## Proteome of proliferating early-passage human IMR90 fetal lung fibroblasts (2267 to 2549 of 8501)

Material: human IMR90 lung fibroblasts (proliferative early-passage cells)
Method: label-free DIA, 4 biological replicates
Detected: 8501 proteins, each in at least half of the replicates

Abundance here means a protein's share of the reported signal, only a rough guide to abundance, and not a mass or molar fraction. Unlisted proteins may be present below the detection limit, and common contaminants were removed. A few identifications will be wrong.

2267. GGA3 (ADP-ribosylation factor-binding protein GGA3)	47 ppm
2268. BOD1L1 (Biorientation of chromosomes in cell division 1 like 1)	47 ppm
2269. CIAPIN1 (Anamorsin)	47 ppm
2270. DBR1 (Lariat debranching enzyme)	47 ppm
2271. LEMD2 (LEM domain-containing protein 2)	47 ppm
2272. NUP98 (Nuclear pore complex protein Nup98-Nup96)	47 ppm
2273. SERINC1 (Serine incorporator 1)	46 ppm
2274. UBXN4 (UBX domain-containing protein 4)	46 ppm
2275. PLAA (Phospholipase A-2-activating protein)	46 ppm
2276. WDR82 (WD repeat-containing protein 82)	46 ppm
2277. NFIX (Nuclear factor 1 X-type)	46 ppm
2278. TGFB1I1 (Transforming growth factor beta-1-induced transcript 1 protein)	46 ppm
2279. GSPT2 (Eukaryotic peptide chain release factor GTP-binding subunit ERF3B)	46 ppm
2280. ATXN10 (Ataxin-10)	46 ppm
2281. ACAD9 (Complex I assembly factor ACAD9, mitochondrial)	46 ppm
2282. SCYL1 (N-terminal kinase-like protein)	46 ppm
2283. NUP58 (Nucleoporin p58/p45)	46 ppm
2284. U2SURP (U2 snRNP-associated SURP motif-containing protein)	46 ppm
2285. GTF2H2/GTF2H2C (General transcription factor IIH subunit 2)	46 ppm
2286. SZRD1 (SUZ RNA-binding domain-containing)	46 ppm
2287. CDK6 (Cyclin-dependent kinase 6)	46 ppm
2288. NDUFA10 (NADH dehydrogenase [ubiquinone] 1 alpha subcomplex subunit 10, mitochondrial)	46 ppm
2289. LRRC15 (Leucine-rich repeat-containing protein 15)	46 ppm
2290. ZDHHC9 (Palmitoyltransferase ZDHHC9)	46 ppm
2291. THOC7 (THO complex subunit 7)	46 ppm
2292. TMEM106B (Transmembrane protein 106B)	46 ppm
2293. NOSIP (Nitric oxide synthase-interacting protein)	46 ppm
2294. COPS7A (COP9 signalosome complex subunit 7a)	46 ppm
2295. ARHGAP18 (Rho GTPase-activating protein 18)	46 ppm
2296. LSM12 (Protein LSM12)	46 ppm
2297. NUP133 (Nuclear pore complex protein Nup133)	46 ppm
2298. TRIP12	46 ppm
2299. ADAM10 (Disintegrin and metalloproteinase domain-containing protein 10)	46 ppm
2300. NRP1 (Neuropilin-1)	46 ppm
2301. PI4KA (Phosphatidylinositol 4-kinase alpha)	46 ppm
2302. NT5DC2 (5'-nucleotidase domain-containing protein 2)	46 ppm
2303. DHRS4 (Dehydrogenase/reductase SDR family member 4)	46 ppm
2304. TMEM97 (Sigma intracellular receptor 2)	46 ppm
2305. PPIH (Peptidyl-prolyl cis-trans isomerase H)	46 ppm
2306. BROX (BRO1 domain-containing protein BROX)	46 ppm
2307. PELO (Protein pelota homolog)	46 ppm
2308. NXN (Nucleoredoxin)	46 ppm
2309. ENOPH1 (Enolase-phosphatase E1)	46 ppm
2310. TACO1 (Translational activator of cytochrome c oxidase 1)	45 ppm
2311. TBC1D2 (TBC1 domain family member 2A)	45 ppm
2312. IST1 (IST1 homolog)	45 ppm
2313. PPFIBP1 (Liprin-beta-1)	45 ppm
2314. PDLIM2 (PDZ and LIM domain protein 2)	45 ppm
2315. EML3 (Echinoderm microtubule-associated protein-like 3)	45 ppm
2316. CHMP1B (Charged multivesicular body protein 1b)	45 ppm
2317. CD109 (CD109 antigen)	45 ppm
2318. TAF7 (Transcription initiation factor TFIID subunit 7)	45 ppm
2319. GFPT2 (Glutamine--fructose-6-phosphate aminotransferase [isomerizing] 2)	45 ppm
2320. PVR (PVR cell adhesion molecule)	45 ppm
2321. AP3M1 (AP-3 complex subunit mu-1)	45 ppm
2322. XPO5 (Exportin-5)	45 ppm
2323. METTL13 (eEF1A lysine and N-terminal methyltransferase)	45 ppm
2324. B4GALT5 (Beta-1,4-galactosyltransferase 5)	45 ppm
2325. NHP2 (H/ACA ribonucleoprotein complex subunit 2)	45 ppm
2326. PSMG2 (Proteasome assembly chaperone 2)	45 ppm
2327. FXR2 (RNA-binding protein FXR2)	45 ppm
2328. TBL2 (Transducin beta-like protein 2)	45 ppm
2329. DHFR (Dihydrofolate reductase)	45 ppm
2330. TMED4 (Transmembrane emp24 domain-containing protein 4)	45 ppm
2331. ADPGK (ADP-dependent glucokinase)	45 ppm
2332. APOE (Apolipoprotein E)	45 ppm
2333. LLGL1 (Lethal(2) giant larvae protein homolog 1)	45 ppm
2334. CLTB (Clathrin light chain B)	45 ppm
2335. KIFBP (KIF-binding protein)	45 ppm
2336. GNAI3 (Guanine nucleotide-binding protein G(i) subunit alpha-3)	45 ppm
2337. NDUFA8 (NADH dehydrogenase [ubiquinone] 1 alpha subcomplex subunit 8)	45 ppm
2338. YIPF4 (Protein YIPF4)	45 ppm
2339. STEAP3 (Metalloreductase STEAP3)	45 ppm
2340. CYB5B (Cytochrome b5 type B)	45 ppm
2341. RAB3GAP1 (Rab3 GTPase-activating protein catalytic subunit)	45 ppm
2342. CALHM5 (Calcium homeostasis modulator protein 5)	45 ppm
2343. SRSF11 (Serine/arginine-rich splicing factor 11)	45 ppm
2344. POLDIP3 (Polymerase delta-interacting protein 3)	45 ppm
2345. SMG1 (Serine/threonine-protein kinase SMG1)	45 ppm
2346. GALNT1 (Polypeptide N-acetylgalactosaminyltransferase 1)	45 ppm
2347. NDUFAB1 (Acyl carrier protein, mitochondrial)	45 ppm
2348. RASA1 (Ras GTPase-activating protein 1)	44 ppm
2349. MPRIP (Myosin phosphatase Rho-interacting protein)	44 ppm
2350. LMAN2L (VIP36-like protein)	44 ppm
2351. MT-ND4 (NADH-ubiquinone oxidoreductase chain 4)	44 ppm
2352. RBPMS (RNA-binding protein with multiple splicing)	44 ppm
2353. SERINC3 (Serine incorporator 3)	44 ppm
2354. GLRX (Glutaredoxin-1)	44 ppm
2355. BRD4 (Bromodomain-containing protein 4)	44 ppm
2356. RP2 (Protein XRP2)	44 ppm
2357. TBK1 (Serine/threonine-protein kinase TBK1)	44 ppm
2358. RAE1 (mRNA export factor RAE1)	44 ppm
2359. HMGN1 (Non-histone chromosomal protein HMG-14)	44 ppm
2360. MRPL45 (Large ribosomal subunit protein mL45)	44 ppm
2361. SH3GLB1 (Endophilin-B1)	44 ppm
2362. NT5DC3 (5'-nucleotidase domain-containing protein 3)	44 ppm
2363. RFC2 (Replication factor C subunit 2)	44 ppm
2364. SQLE (Squalene monooxygenase)	44 ppm
2365. PHKA2 (Phosphorylase b kinase regulatory subunit alpha, liver isoform)	44 ppm
2366. PDCL3 (Phosducin-like protein 3)	44 ppm
2367. CA12 (Carbonic anhydrase 12)	44 ppm
2368. ELAC2 (Zinc phosphodiesterase ELAC protein 2)	44 ppm
2369. RAB34 (Ras-related protein Rab-34)	44 ppm
2370. CBFB (Core-binding factor subunit beta)	44 ppm
2371. GATD3 (Glutamine amidotransferase-like class 1 domain-containing protein 3, mitochondrial)	44 ppm
2372. QSOX1 (Sulfhydryl oxidase 1)	44 ppm
2373. PSMF1 (Proteasome inhibitor PI31 subunit)	44 ppm
2374. NUP160 (Nuclear pore complex protein Nup160)	44 ppm
2375. OXCT1 (Succinyl-CoA:3-ketoacid coenzyme A transferase 1, mitochondrial)	44 ppm
2376. ICMT (Protein-S-isoprenylcysteine O-methyltransferase)	44 ppm
2377. OSBPL9 (Oxysterol-binding protein-related protein 9)	44 ppm
2378. ACADM (Medium-chain specific acyl-CoA dehydrogenase, mitochondrial)	44 ppm
2379. HGFAC (Hepatocyte growth factor activator serine protease)	44 ppm
2380. YAP1 (Transcriptional coactivator YAP1)	44 ppm
2381. KRT7 (Keratin, type II cytoskeletal 7)	44 ppm
2382. DNPEP (Aspartyl aminopeptidase)	44 ppm
2383. TMPPE (Transmembrane protein with metallophosphoesterase domain)	44 ppm
2384. JAM3 (Junctional adhesion molecule C)	44 ppm
2385. TRIOBP (TRIO and F-actin-binding protein)	44 ppm
2386. AASDHPPT (L-aminoadipate-semialdehyde dehydrogenase-phosphopantetheinyl transferase)	43 ppm
2387. SLC35F6 (Solute carrier family 35 member F6)	43 ppm
2388. DDX27 (Probable ATP-dependent RNA helicase DDX27)	43 ppm
2389. AGFG1 (Arf-GAP domain and FG repeat-containing protein 1)	43 ppm
2390. ANTXR2 (Anthrax toxin receptor 2)	43 ppm
2391. HIGD1A (HIG1 domain family member 1A, mitochondrial)	43 ppm
2392. THOC2 (THO complex subunit 2)	43 ppm
2393. YIPF3 (Protein YIPF3)	43 ppm
2394. WDR11 (WD repeat-containing protein 11)	43 ppm
2395. PELP1 (Proline-, glutamic acid- and leucine-rich protein 1)	43 ppm
2396. CIP2A (Protein CIP2A)	43 ppm
2397. TYMS (Thymidylate synthase)	43 ppm
2398. ARMCX3 (Armadillo repeat-containing X-linked protein 3)	43 ppm
2399. UFC1 (Ubiquitin-fold modifier-conjugating enzyme 1)	43 ppm
2400. PDXP (Chronophin)	43 ppm
2401. VAT1L (Synaptic vesicle membrane protein VAT-1 homolog-like)	43 ppm
2402. SON (Protein SON)	43 ppm
2403. ITM2C (Integral membrane protein 2C)	43 ppm
2404. MRPL1 (Large ribosomal subunit protein uL1m)	43 ppm
2405. TSG101 (Tumor susceptibility gene 101 protein)	43 ppm
2406. SKIC3 (Superkiller complex protein 3)	43 ppm
2407. PDCD11 (Protein RRP5 homolog)	43 ppm
2408. UBP1 (Upstream-binding protein 1)	43 ppm
2409. NDUFA11 (NADH dehydrogenase [ubiquinone] 1 alpha subcomplex subunit 11)	43 ppm
2410. DDX54 (ATP-dependent RNA helicase DDX54)	43 ppm
2411. CHMP6 (Charged multivesicular body protein 6)	43 ppm
2412. MGME1 (Mitochondrial genome maintenance exonuclease 1)	43 ppm
2413. IMPA1 (Inositol monophosphatase 1)	43 ppm
2414. KANK2 (KN motif and ankyrin repeat domain-containing protein 2)	43 ppm
2415. PRKAG1 (5'-AMP-activated protein kinase subunit gamma-1)	43 ppm
2416. PCDHGC3 (Protocadherin gamma-C3)	43 ppm
2417. WDR46 (WD repeat-containing protein 46)	43 ppm
2418. USP39 (Ubiquitin carboxyl-terminal hydrolase 39)	43 ppm
2419. HIBADH (3-hydroxyisobutyrate dehydrogenase, mitochondrial)	43 ppm
2420. NDUFA12 (NADH dehydrogenase [ubiquinone] 1 alpha subcomplex subunit 12)	43 ppm
2421. PPIL4 (Peptidyl-prolyl cis-trans isomerase-like 4)	43 ppm
2422. CD2AP (CD2-associated protein)	43 ppm
2423. YIF1A (Protein YIF1A)	43 ppm
2424. NSA2 (Ribosome biogenesis protein NSA2 homolog)	43 ppm
2425. ARFGEF1 (Brefeldin A-inhibited guanine nucleotide-exchange protein 1)	43 ppm
2426. RTL8C (Retrotransposon Gag-like protein 8C)	42 ppm
2427. BAZ1B (Tyrosine-protein kinase BAZ1B)	42 ppm
2428. TOR1A (Torsin-1A)	42 ppm
2429. CDH2 (Cadherin-2)	42 ppm
2430. PURB (Transcriptional regulator protein Pur-beta)	42 ppm
2431. UQCR10 (Cytochrome b-c1 complex subunit 9)	42 ppm
2432. MICAL1 ([F-actin]-monooxygenase MICAL1)	42 ppm
2433. STAM2 (Signal transducing adapter molecule 2)	42 ppm
2434. LSM6 (U6 snRNA-associated Sm-like protein LSm6)	42 ppm
2435. FHL3 (Four and a half LIM domains protein 3)	42 ppm
2436. DGAT1 (Diacylglycerol O-acyltransferase 1)	42 ppm
2437. FKBP11 (Peptidyl-prolyl cis-trans isomerase FKBP11)	42 ppm
2438. SLC16A1 (Monocarboxylate transporter 1)	42 ppm
2439. PDE12 (2',5'-phosphodiesterase 12)	42 ppm
2440. TRMT112 (Multifunctional methyltransferase subunit TRM112-like protein)	42 ppm
2441. RND3 (Rho-related GTP-binding protein RhoE)	42 ppm
2442. ZFR (Zinc finger RNA-binding protein)	42 ppm
2443. PCCB (Propionyl-CoA carboxylase beta chain, mitochondrial)	42 ppm
2444. ACSS2 (Acetyl-coenzyme A synthetase, cytoplasmic)	42 ppm
2445. AAAS (Aladin)	42 ppm
2446. TBCD (Tubulin-specific chaperone D)	42 ppm
2447. TCERG1 (Transcription elongation regulator 1)	42 ppm
2448. ATP6V1D (V-type proton ATPase subunit D)	42 ppm
2449. PUM1 (Pumilio homolog 1)	42 ppm
2450. GSTT2B (Glutathione S-transferase theta-2B)	42 ppm
2451. VPS4A (Vacuolar protein sorting-associated protein 4A)	42 ppm
2452. ICAM5 (Intercellular adhesion molecule 5)	42 ppm, found in 3 of 4
2453. LARP4 (La-related protein 4)	42 ppm
2454. MRPL21 (Large ribosomal subunit protein bL21m)	42 ppm
2455. VPS18 (Vacuolar protein sorting-associated protein 18 homolog)	42 ppm
2456. HEATR1 (HEAT repeat-containing protein 1)	42 ppm
2457. AGPS (Alkyldihydroxyacetonephosphate synthase, peroxisomal)	42 ppm
2458. MRPL16 (Large ribosomal subunit protein uL16m)	42 ppm
2459. COX7A2 (Cytochrome c oxidase subunit 7A2, mitochondrial)	42 ppm
2460. TCOF1 (Treacle protein)	42 ppm
2461. AIDA (Axin interactor, dorsalization-associated protein)	42 ppm
2462. ABHD14B (Putative protein-lysine deacylase ABHD14B)	41 ppm
2463. NUP62 (Nuclear pore glycoprotein p62)	41 ppm
2464. FAF1 (FAS-associated factor 1)	41 ppm
2465. GPR107 (G protein-coupled receptor 107)	41 ppm
2466. CCN1 (CCN family member 1)	41 ppm
2467. APOBEC3C (DNA dC->dU-editing enzyme APOBEC-3C)	41 ppm
2468. RFTN1 (Raftlin)	41 ppm
2469. OGA (Protein O-GlcNAcase)	41 ppm
2470. SMCHD1 (Structural maintenance of chromosomes flexible hinge domain-containing protein 1)	41 ppm
2471. SLC25A4 (ADP/ATP translocase 1)	41 ppm
2472. HMOX2 (Heme oxygenase 2)	41 ppm
2473. MPST (3-mercaptopyruvate sulfurtransferase)	41 ppm
2474. NFIC (Nuclear factor 1 C-type)	41 ppm
2475. NIFK (MKI67 FHA domain-interacting nucleolar phosphoprotein)	41 ppm
2476. MYO6 (Unconventional myosin-VI)	41 ppm
2477. NEK9 (Serine/threonine-protein kinase Nek9)	41 ppm
2478. CLNS1A (Methylosome subunit pICln)	41 ppm
2479. ORMDL2 (ORM1-like protein 2)	41 ppm
2480. PRPF4 (U4/U6 small nuclear ribonucleoprotein Prp4)	41 ppm
2481. ABI1 (Abl interactor 1)	41 ppm
2482. NCAPH (Condensin complex subunit 2)	41 ppm
2483. ARL2 (ADP-ribosylation factor-like protein 2)	41 ppm
2484. PUS7 (Pseudouridylate synthase 7 homolog)	41 ppm
2485. ZNF326 (DBIRD complex subunit ZNF326)	41 ppm
2486. DENND10 (DENN domain-containing protein 10)	41 ppm
2487. CD99 (CD99 antigen)	41 ppm
2488. CCDC93 (Coiled-coil domain-containing protein 93)	41 ppm
2489. MRPL44 (Large ribosomal subunit protein mL44)	41 ppm
2490. EEF2K (Eukaryotic elongation factor 2 kinase)	41 ppm
2491. DIP2B (Disco-interacting protein 2 homolog B)	41 ppm
2492. SMYD2 (N-lysine methyltransferase SMYD2)	41 ppm
2493. SDHC (Succinate dehydrogenase cytochrome b560 subunit, mitochondrial)	41 ppm
2494. LPAR1 (Lysophosphatidic acid receptor 1)	41 ppm
2495. RELCH (RAB11-binding protein RELCH)	41 ppm
2496. MRPS2 (Small ribosomal subunit protein uS2m)	41 ppm
2497. TMEM70 (Transmembrane protein 70, mitochondrial)	41 ppm
2498. COPS8 (COP9 signalosome complex subunit 8)	41 ppm
2499. ERH (Enhancer of rudimentary homolog)	41 ppm
2500. RPS19BP1 (Active regulator of SIRT1)	41 ppm
2501. ROBO1 (Roundabout homolog 1)	41 ppm
2502. MRPS27 (Small ribosomal subunit protein mS27)	41 ppm
2503. PPP4C (Serine/threonine-protein phosphatase 4 catalytic subunit)	41 ppm
2504. ADD3 (Gamma-adducin)	41 ppm
2505. GALNS (N-acetylgalactosamine-6-sulfatase)	41 ppm
2506. H1-4 (Histone H1.4)	41 ppm
2507. MCMBP (Mini-chromosome maintenance complex-binding protein)	40 ppm
2508. PLCG1 (1-phosphatidylinositol 4,5-bisphosphate phosphodiesterase gamma-1)	40 ppm
2509. MAN2B1 (Lysosomal alpha-mannosidase)	40 ppm
2510. NHERF2 (Na(+)/H(+) exchange regulatory cofactor NHE-RF2)	40 ppm
2511. SLC44A2 (Choline transporter-like protein 2)	40 ppm
2512. NCAPD2 (Condensin complex subunit 1)	40 ppm
2513. OSTF1 (Osteoclast-stimulating factor 1)	40 ppm
2514. N4BP1 (NEDD4-binding protein 1)	40 ppm
2515. TRIR (Telomerase RNA component interacting RNase)	40 ppm
2516. EXOC4 (Exocyst complex component 4)	40 ppm
2517. CASP1 (Caspase-1)	40 ppm
2518. DNAJC3 (DnaJ homolog subfamily C member 3)	40 ppm
2519. SLC25A12 (Electrogenic aspartate/glutamate antiporter SLC25A12, mitochondrial)	40 ppm
2520. LNPEP (Leucyl-cystinyl aminopeptidase)	40 ppm
2521. MAGED1 (Melanoma-associated antigen D1)	40 ppm
2522. CC2D1A (Coiled-coil and C2 domain-containing protein 1A)	40 ppm
2523. GLTP (Glycolipid transfer protein)	40 ppm
2524. MT-ND2 (NADH-ubiquinone oxidoreductase chain 2)	40 ppm
2525. RBMS3 (RNA-binding motif, single-stranded-interacting protein 3)	40 ppm
2526. PSEN1 (Presenilin-1)	40 ppm
2527. PHF3 (PHD finger protein 3)	40 ppm
2528. CNPY3 (Protein canopy homolog 3)	40 ppm
2529. OS9 (Protein OS-9)	40 ppm
2530. SLC25A22 (Mitochondrial glutamate carrier 1)	40 ppm
2531. SYAP1 (Synapse-associated protein 1)	40 ppm
2532. SERPINB8 (Serpin B8)	40 ppm
2533. NMD3 (60S ribosomal export protein NMD3)	40 ppm
2534. MICAL2 ([F-actin]-monooxygenase MICAL2)	40 ppm
2535. ILKAP (Integrin-linked kinase-associated serine/threonine phosphatase 2C)	40 ppm
2536. CPSF3 (Cleavage and polyadenylation specificity factor subunit 3)	40 ppm
2537. DCUN1D1 (DCN1-like protein 1)	40 ppm
2538. RRP15 (RRP15-like protein)	40 ppm
2539. AK3 (GTP:AMP phosphotransferase AK3, mitochondrial)	40 ppm
2540. NUP188 (Nucleoporin NUP188)	40 ppm
2541. TLK2 (Serine/threonine-protein kinase tousled-like 2)	40 ppm
2542. MRGPRF (Mas-related G-protein coupled receptor member F)	40 ppm
2543. ITGA7 (Integrin alpha-7)	40 ppm
2544. MOXD1 (DBH-like monooxygenase protein 1)	40 ppm
2545. CDK4 (Cyclin-dependent kinase 4)	40 ppm
2546. SACS (Sacsin)	40 ppm
2547. TIMP1 (Metalloproteinase inhibitor 1)	40 ppm
2548. LRRC8A (Volume-regulated anion channel subunit LRRC8A)	40 ppm
2549. AP1S2 (AP-1 complex subunit sigma-2)	39 ppm